Human cytomegalovirus US23 Protein US23 [F5HAZ3]

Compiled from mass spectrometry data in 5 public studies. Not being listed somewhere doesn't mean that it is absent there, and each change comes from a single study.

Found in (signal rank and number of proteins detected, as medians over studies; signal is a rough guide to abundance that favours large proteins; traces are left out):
  fibroblasts (Homo sapiens with human cytomegalovirus); rank 2500 of 6600 (1 study)
  fibroblasts (Homo sapiens with Human betaherpesvirus 5); rank 2900 of 6900 (1 study)
  HFFF-TERT fibroblasts (Homo sapiens with human cytomegalovirus); rank 3000 of 7300 (1 study)
  HFFF-TERT fibroblasts (Homo sapiens with Human betaherpesvirus 5); rank 3600 of 7000 (2 studies, 2800 to 4300)
  HFFF2 cells (Homo sapiens with Human betaherpesvirus 5); rank 3600 of 6800 (1 study)